# tcaR (Transcriptional regulator TcaR) in Staphylococcus aureus

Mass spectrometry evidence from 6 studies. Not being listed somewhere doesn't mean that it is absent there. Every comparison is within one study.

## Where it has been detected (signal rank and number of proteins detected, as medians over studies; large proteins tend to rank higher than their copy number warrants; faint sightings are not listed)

• cultured cells	rank 630 of 1700 (4 studies, 390 to 1100)

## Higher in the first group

• Staphylococcus aureus USA300 LAC wild-type cells grown in TSB; 500 µM 2,2-dipyridyl (6 h) vs untreated: 1.8-fold (n=3)
• Staphylococcus aureus JE2 (MRSA) cultures grown on agar; growth on bovine serum vs growth on BHI: 2.1-fold (n=5)

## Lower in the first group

• Staphylococcus aureus USA300 Lac (JE2) cells; 6 µM L15 (5 h) vs DMSO: 1.8-fold (n=4)
• Staphylococcus aureus JE2 (MRSA) cultures grown on agar; growth in milk vs growth on bovine serum: 2.7-fold (n=5)